== Proteome of cryopreserved CD34+ bone marrow cells from healthy human adults [1-256 of 4098] ==

CD34+ hematopoietic stem and progenitor cells were isolated from the bone marrow of healthy adult donors and cryopreserved in DMSO by a commercial supplier. They were lysed and measured by label-free shotgun proteomics. The cells serve as a normal counterpart for acute myeloid leukemia, because AML blasts are also immature myeloid cells with limited differentiation.

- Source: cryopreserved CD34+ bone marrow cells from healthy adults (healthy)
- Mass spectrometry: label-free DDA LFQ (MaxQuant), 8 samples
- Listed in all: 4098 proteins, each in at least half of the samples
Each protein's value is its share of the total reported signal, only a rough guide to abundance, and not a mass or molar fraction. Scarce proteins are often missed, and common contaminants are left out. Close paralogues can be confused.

1. ACTB (Actin, cytoplasmic 1): 3.6%
2. H4C1 (Histone H4): 2.2%
3. MPO (Myeloperoxidase): 1.5%
4. H2AC20/H2AC18 (Histone H2A type 2-C): 1.3%
5. ENO1 (Alpha-enolase): 1.1%
6. H3C15 (Histone H3.2): 1.1%
7. H2BC4 (Histone H2B type 1-C/E/F/G/I): 1.1%
8. TUBA1B (Tubulin alpha-1B chain): 0.84%
9. GAPDH (Glyceraldehyde-3-phosphate dehydrogenase): 0.83%
10. MYH9 (Myosin-9): 0.78%
11. HSP90AB1 (Heat shock protein HSP 90-beta): 0.68%
12. CSE1L (Exportin-2): 0.67%
13. HNRNPA2B1 (Heterogeneous nuclear ribonucleoproteins A2/B1): 0.65%
14. TUBB4B (Tubulin beta-4B chain): 0.65%
15. EEF1A1/EEF1A1P5 (Elongation factor 1-alpha 1): 0.64%
16. CALR (Calreticulin): 0.62%
17. FLNA (Filamin-A): 0.61%
18. HSPD1 (60 kDa heat shock protein, mitochondrial): 0.54%
19. NCL (Nucleolin): 0.54%
20. CFL1 (Cofilin-1): 0.53%
21. TLN1 (Talin-1): 0.52%
22. VIM (Vimentin): 0.51%
23. ATP5F1B (ATP synthase F(1) complex subunit beta, mitochondrial): 0.49%
24. HSPA8 (Heat shock cognate 71 kDa protein): 0.49%
25. HNRNPA1 (Heterogeneous nuclear ribonucleoprotein A1): 0.47%
26. NPM1 (Nucleophosmin): 0.44%
27. PKM (Pyruvate kinase PKM): 0.42%
28. PPIA (Peptidyl-prolyl cis-trans isomerase A): 0.41%
29. HNRNPU (Heterogeneous nuclear ribonucleoprotein U): 0.4%
30. EEF2 (Elongation factor 2): 0.4%
31. HSP90B1 (Endoplasmin): 0.4%
32. HNRNPK (Heterogeneous nuclear ribonucleoprotein K): 0.4%
33. CAT (Catalase): 0.38%
34. LCP1 (Plastin-2): 0.37%
35. PRKDC (DNA-dependent protein kinase catalytic subunit): 0.33%
36. LMNB1 (Lamin-B1): 0.33%
37. H1-5 (Histone H1.5): 0.33%
38. H1-2 (Histone H1.2): 0.32%
39. PFN1 (Profilin-1): 0.32%
40. ATP5F1A (ATP synthase F(1) complex subunit alpha, mitochondrial): 0.32%
41. TPI1 (Triosephosphate isomerase): 0.31%
42. HMGB1/HMGB1P1 (High mobility group protein B1): 0.31%
43. HSP90AA1 (Heat shock protein HSP 90-alpha): 0.3%
44. PDIA3 (Protein disulfide-isomerase A3): 0.29%
45. HSPA5 (Endoplasmic reticulum chaperone BiP): 0.29%
46. PGK1 (Phosphoglycerate kinase 1): 0.27%
47. PTMA (Prothymosin alpha): 0.27%
48. YWHAZ (14-3-3 protein zeta/delta): 0.26%
49. XRCC5 (X-ray repair cross-complementing protein 5): 0.26%
50. ARHGDIB (Rho GDP-dissociation inhibitor 2): 0.26%
51. LDHB (L-lactate dehydrogenase B chain): 0.26%
52. TUBB (Tubulin beta chain): 0.26%
53. TKT (Transketolase): 0.26%
54. MSN (Moesin): 0.25%
55. LDHA (L-lactate dehydrogenase A chain): 0.25%
56. GSTP1 (Glutathione S-transferase P): 0.25%
57. PRDX1 (Peroxiredoxin-1): 0.25%
58. CLTC (Clathrin heavy chain 1): 0.25%
59. SERPINB1 (Leukocyte elastase inhibitor): 0.24%
60. DENND5A (DENN domain-containing protein 5A): 0.24%
61. HNRNPD (Heterogeneous nuclear ribonucleoprotein D0): 0.22%
62. TPM3 (Tropomyosin alpha-3 chain): 0.22%
63. XRCC6 (X-ray repair cross-complementing protein 6): 0.22%
64. ALDOA (Fructose-bisphosphate aldolase A): 0.22%
65. ACTN4 (Alpha-actinin-4): 0.22%
66. TALDO1 (Transaldolase): 0.22%
67. ANXA1 (Annexin A1): 0.21%
68. H3C1/H3-4/H3-5 (Histone H3.1): 0.21%
69. HMGB2 (High mobility group protein B2): 0.21%
70. MACROH2A1 (Core histone macro-H2A.1): 0.21%
71. HNRNPH1 (Heterogeneous nuclear ribonucleoprotein H): 0.21%
72. P4HB (Protein disulfide-isomerase): 0.21%
73. HNRNPA3 (Heterogeneous nuclear ribonucleoprotein A3): 0.2%
74. PARP1 (Poly [ADP-ribose] polymerase 1): 0.2%
75. CANX (Calnexin): 0.2%
76. HNRNPM (Heterogeneous nuclear ribonucleoprotein M): 0.2%
77. ANXA6 (Annexin A6): 0.2%
78. PIK3CB (Phosphatidylinositol 4,5-bisphosphate 3-kinase catalytic subunit beta isoform): 0.2%
79. YWHAE (14-3-3 protein epsilon): 0.19%
80. GANAB (Neutral alpha-glucosidase AB): 0.19%
81. ALB (Albumin): 0.19%
82. TBC1D15 (TBC1 domain family member 15): 0.19%
83. RPSA (Small ribosomal subunit protein uS2): 0.19%
84. RPLP1 (Large ribosomal subunit protein P1): 0.18%
85. APOC3 (Apolipoprotein C-III): 0.18%
86. VCP (Transitional endoplasmic reticulum ATPase): 0.18%
87. HNRNPC (Heterogeneous nuclear ribonucleoproteins C1/C2): 0.17%
88. H3-3A (Histone H3.3): 0.17%
89. DHX9 (ATP-dependent RNA helicase A): 0.17%
90. DDX39B (Spliceosome RNA helicase DDX39B): 0.17%
91. UBA1 (Ubiquitin-like modifier-activating enzyme 1): 0.16%
92. TAGLN2 (Transgelin-2): 0.16%
93. FGB (Fibrinogen beta chain): 0.16%
94. RPS3 (Small ribosomal subunit protein uS3): 0.16%
95. HSPA1B/HSPA1A (Heat shock 70 kDa protein 1B): 0.16%
96. MDH2 (Malate dehydrogenase, mitochondrial): 0.15%
97. IDH2 (Isocitrate dehydrogenase [NADP], mitochondrial): 0.15%
98. SLC25A6 (ADP/ATP translocase 3): 0.15%
99. RPL3 (Large ribosomal subunit protein uL3): 0.15%
100. ACAD9 (Complex I assembly factor ACAD9, mitochondrial): 0.15%
101. TUFM (Elongation factor Tu, mitochondrial): 0.15%
102. SFPQ (Splicing factor, proline- and glutamine-rich): 0.15%
103. TRIM28 (Transcription intermediary factor 1-beta): 0.15%
104. MATR3 (Matrin-3): 0.15%
105. RPS3A (Small ribosomal subunit protein eS1): 0.15%
106. PTBP1 (Polypyrimidine tract-binding protein 1): 0.14%
107. RPN1 (Dolichyl-diphosphooligosaccharide--protein glycosyltransferase subunit 1): 0.14%
108. CALM1 (Calmodulin): 0.14%
109. RACK1 (Small ribosomal subunit protein RACK1): 0.14%
110. CORO1A (Coronin-1A): 0.14%
111. RPLP2 (Large ribosomal subunit protein P2): 0.14%
112. HNRNPF (Heterogeneous nuclear ribonucleoprotein F): 0.14%
113. HNRNPR (Heterogeneous nuclear ribonucleoprotein R): 0.13%
114. EIF4A1 (Eukaryotic initiation factor 4A-I): 0.13%
115. ACTN1 (Alpha-actinin-1): 0.13%
116. PDIA6 (Protein disulfide-isomerase A6): 0.13%
117. HNRNPL (Heterogeneous nuclear ribonucleoprotein L): 0.13%
118. EIF5A/EIF5AL1 (Eukaryotic translation initiation factor 5A-1): 0.13%
119. FGG (Fibrinogen gamma chain): 0.13%
120. CAP1 (Adenylyl cyclase-associated protein 1): 0.13%
121. PRG2 (Bone marrow proteoglycan): 0.13%
122. RPLP0/RPLP0P6 (Large ribosomal subunit protein uL10): 0.13%
123. HADHA (Trifunctional enzyme subunit alpha, mitochondrial): 0.13%
124. ILF3 (Interleukin enhancer-binding factor 3): 0.12%
125. SET (Protein SET): 0.12%
126. PEBP1 (Phosphatidylethanolamine-binding protein 1): 0.12%
127. RPS4X (Small ribosomal subunit protein eS4, X isoform): 0.12%
128. SPTAN1 (Spectrin alpha chain, non-erythrocytic 1): 0.12%
129. RPN2 (Dolichyl-diphosphooligosaccharide--protein glycosyltransferase subunit 2): 0.12%
130. NONO (Non-POU domain-containing octamer-binding protein): 0.12%
131. RPS7 (Small ribosomal subunit protein eS7): 0.12%
132. CTSG (Cathepsin G): 0.12%
133. MCM3 (DNA replication licensing factor MCM3): 0.12%
134. GDI2 (Rab GDP dissociation inhibitor beta): 0.12%
135. RPL5 (Large ribosomal subunit protein uL18): 0.11%
136. DDX17 (Probable ATP-dependent RNA helicase DDX17): 0.11%
137. EEF1G (Elongation factor 1-gamma): 0.11%
138. CCT2 (T-complex protein 1 subunit beta): 0.11%
139. LYZ (Lysozyme C): 0.11%
140. RPS27A/UBB/UBC (Ubiquitin-ribosomal protein eS31 fusion protein): 0.11%
141. PPIB (Peptidyl-prolyl cis-trans isomerase B): 0.11%
142. STAB1 (Stabilin-1): 0.11%, detected in 7 of 8
143. NUMA1 (Nuclear mitotic apparatus protein 1): 0.11%
144. TTN (Titin): 0.11%
145. ANP32A (Acidic leucine-rich nuclear phosphoprotein 32 family member A): 0.11%
146. PRDX6 (Peroxiredoxin-6): 0.11%
147. PRPF8 (Pre-mRNA-processing-splicing factor 8): 0.11%
148. SNRNP200 (U5 small nuclear ribonucleoprotein 200 kDa helicase): 0.11%
149. MCM6 (DNA replication licensing factor MCM6): 0.11%
150. SND1 (Staphylococcal nuclease domain-containing protein 1): 0.11%
151. ILF2 (Interleukin enhancer-binding factor 2): 0.1%
152. APEX1 (DNA repair nuclease/redox regulator APEX1): 0.1%
153. LRPPRC (Leucine-rich PPR motif-containing protein, mitochondrial): 0.1%
154. ACTR3 (Actin-related protein 3): 0.1%
155. GPI (Glucose-6-phosphate isomerase): 0.1%
156. MCM7 (DNA replication licensing factor MCM7): 0.1%
157. TCP1 (T-complex protein 1 subunit alpha): 0.1%
158. HSPA9 (Stress-70 protein, mitochondrial): 0.1%
159. SYNCRIP (Heterogeneous nuclear ribonucleoprotein Q): 0.1%
160. RPS8 (Small ribosomal subunit protein eS8): 0.099%
161. MCM4 (DNA replication licensing factor MCM4): 0.099%
162. DYNC1H1 (Cytoplasmic dynein 1 heavy chain 1): 0.098%
163. CCT3 (T-complex protein 1 subunit gamma): 0.097%
164. RPS6 (Small ribosomal subunit protein eS6): 0.096%
165. RBBP4 (Histone-binding protein RBBP4): 0.096%
166. H2BC21 (Histone H2B type 2-E): 0.096%
167. TPM4 (Tropomyosin alpha-4 chain): 0.096%
168. SPTBN1 (Spectrin beta chain, non-erythrocytic 1): 0.095%
169. TOP2B (DNA topoisomerase 2-beta): 0.095%
170. AK2 (Adenylate kinase 2, mitochondrial): 0.094%
171. HNRNPUL2 (Heterogeneous nuclear ribonucleoprotein U-like protein 2): 0.094%
172. PCNA (Proliferating cell nuclear antigen): 0.094%
173. TUBB8/TUBB8B (Tubulin beta-8 chain): 0.094%
174. MCM2 (DNA replication licensing factor MCM2): 0.093%
175. SF3B1 (Splicing factor 3B subunit 1): 0.093%
176. FERMT3 (Fermitin family homolog 3): 0.092%
177. CBX3 (Chromobox protein homolog 3): 0.091%
178. VCL (Vinculin): 0.091%
179. RBMX (RNA-binding motif protein, X chromosome): 0.091%
180. RAN (GTP-binding nuclear protein Ran): 0.091%
181. ARF1 (ADP-ribosylation factor 1): 0.09%
182. KPNB1 (Importin subunit beta-1): 0.09%
183. PA2G4 (Proliferation-associated protein 2G4): 0.09%
184. CCT6A (T-complex protein 1 subunit zeta): 0.09%
185. WDR1 (WD repeat-containing protein 1): 0.09%
186. MYL12A/MYL12B (Myosin regulatory light chain 12A): 0.089%
187. RPL8 (Large ribosomal subunit protein uL2): 0.089%
188. RPL7 (Large ribosomal subunit protein uL30): 0.089%
189. PHB1 (Prohibitin 1): 0.088%
190. CLIC1 (Chloride intracellular channel protein 1): 0.088%
191. CCT5 (T-complex protein 1 subunit epsilon): 0.086%
192. SLC25A3 (Solute carrier family 25 member 3): 0.085%
193. KHSRP (Far upstream element-binding protein 2): 0.084%
194. RPS5 (Small ribosomal subunit protein uS7): 0.083%
195. MYL6 (Myosin light polypeptide 6): 0.083%
196. PDIA4 (Protein disulfide-isomerase A4): 0.083%
197. HNRNPAB (Heterogeneous nuclear ribonucleoprotein A/B): 0.082%
198. ITGA2B (Integrin alpha-IIb): 0.082%
199. CCT7 (T-complex protein 1 subunit eta): 0.082%
200. NME2 (Nucleoside diphosphate kinase B): 0.081%
201. RPL10A (Large ribosomal subunit protein uL1): 0.08%
202. MCM5 (DNA replication licensing factor MCM5): 0.08%
203. EIF3A (Eukaryotic translation initiation factor 3 subunit A): 0.08%
204. RPS2 (Small ribosomal subunit protein uS5): 0.08%
205. HADHB (Trifunctional enzyme subunit beta, mitochondrial): 0.08%
206. RPS12 (Small ribosomal subunit protein eS12): 0.08%
207. FGA (Fibrinogen alpha chain): 0.079%
208. YWHAG (14-3-3 protein gamma): 0.078%
209. PRDX3 (Thioredoxin-dependent peroxide reductase, mitochondrial): 0.078%
210. YWHAQ (14-3-3 protein theta): 0.078%
211. UGGT1 (UDP-glucose:glycoprotein glucosyltransferase 1): 0.078%
212. EFTUD2 (116 kDa U5 small nuclear ribonucleoprotein component): 0.078%
213. VDAC1 (Non-selective voltage-gated ion channel VDAC1): 0.077%
214. SF3B3 (Splicing factor 3B subunit 3): 0.077%
215. PGD (6-phosphogluconate dehydrogenase, decarboxylating): 0.076%
216. RPS10 (Small ribosomal subunit protein eS10): 0.076%
217. CCT8 (T-complex protein 1 subunit theta): 0.076%
218. NASP (Nuclear autoantigenic sperm protein): 0.076%
219. RAP1B/RAP1BL (Ras-related protein Rap-1b): 0.075%
220. PABPC1 (Polyadenylate-binding protein 1): 0.075%
221. IQGAP1 (Ras GTPase-activating-like protein IQGAP1): 0.075%
222. CCT4 (T-complex protein 1 subunit delta): 0.074%
223. SSB (Lupus La protein): 0.074%
224. PCBP1 (Poly(rC)-binding protein 1): 0.073%
225. EIF4A3 (Eukaryotic initiation factor 4A-III): 0.073%
226. HLA-B (HLA class I histocompatibility antigen, B alpha chain): 0.072%
227. GSN (Gelsolin): 0.072%
228. HNRNPA0 (Heterogeneous nuclear ribonucleoprotein A0): 0.072%
229. RPS18 (Small ribosomal subunit protein uS13): 0.072%
230. RPS13 (Small ribosomal subunit protein uS15): 0.07%
231. YWHAB (14-3-3 protein beta/alpha): 0.07%
232. RPL12 (Large ribosomal subunit protein uL11): 0.07%
233. PGAM1 (Phosphoglycerate mutase 1): 0.07%
234. STIP1 (Stress-induced-phosphoprotein 1): 0.07%
235. PRDX2 (Peroxiredoxin-2): 0.07%
236. RPL10 (Large ribosomal subunit protein uL16): 0.07%
237. YBX1 (Y-box-binding protein 1): 0.069%
238. PARK7 (Parkinson disease protein 7): 0.068%
239. GTF2I (General transcription factor II-I): 0.068%
240. RPL4 (Large ribosomal subunit protein uL4): 0.068%
241. STMN1 (Stathmin): 0.068%
242. PHB2 (Prohibitin-2): 0.068%
243. ACO2 (Aconitate hydratase, mitochondrial): 0.068%
244. CS (Citrate synthase, mitochondrial): 0.067%
245. SOD1 (Superoxide dismutase [Cu-Zn]): 0.067%
246. UQCRC1 (Cytochrome b-c1 complex subunit 1, mitochondrial): 0.067%
247. RPS17 (Small ribosomal subunit protein eS17): 0.066%
248. HINT1 (Adenosine 5'-monophosphoramidase HINT1): 0.066%
249. DDB1 (DNA damage-binding protein 1): 0.065%
250. ACADVL (Very long-chain specific acyl-CoA dehydrogenase, mitochondrial): 0.065%
251. PRTN3 (Myeloblastin): 0.065%
252. GLUD1/GLUD2 (Glutamate dehydrogenase 1, mitochondrial): 0.064%
253. RPL17 (Large ribosomal subunit protein uL22): 0.064%
254. RCC2 (Protein RCC2): 0.064%
255. TMEM123 (Porimin): 0.064%
256. PPP1R10 (Serine/threonine-protein phosphatase 1 regulatory subunit 10): 0.064%

Histones, cytoskeletal proteins, chaperones and glycolytic enzymes make up much of the top of the list, as expected for proliferating, nucleus-rich progenitors. Myeloperoxidase ranks very high, which points to myeloid-committed progenitors within the CD34+ population. Catalase is also prominent.